Sciatic nerve lipids in db/db diabetic versus db/m control mice

Sciatic nerves from db/db mice were compared with those from lean heterozygous db/m controls. db/db mice lack a functional leptin receptor and develop obesity and type 2 diabetes with peripheral neuropathy. Nerve lipids were measured by reversed-phase liquid chromatography–mass spectrometry in positive ion mode.

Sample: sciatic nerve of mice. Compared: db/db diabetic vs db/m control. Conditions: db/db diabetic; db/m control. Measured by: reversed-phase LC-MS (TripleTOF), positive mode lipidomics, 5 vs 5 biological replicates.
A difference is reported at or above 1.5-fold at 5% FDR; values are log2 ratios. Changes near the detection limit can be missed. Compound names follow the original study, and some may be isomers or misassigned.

Of 386 compounds tested, 5 were higher and 1 lower in “db/db diabetic” than in “db/m control”.

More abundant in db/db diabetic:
TG 54:1: +1.5; TG 54:0: +1.3; PE P-40:6: +1.0; TG 52:0: +0.9; TG 52:1: +0.9.

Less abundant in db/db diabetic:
DG 32:2: -1.7.

Most of the increases are saturated or monounsaturated triacylglycerols (TG 54:1, 54:0, 52:0, 52:1). Because db/db mice are obese and the nerve carries epineurial fat, part of the triacylglycerol signal may come from surrounding adipose tissue.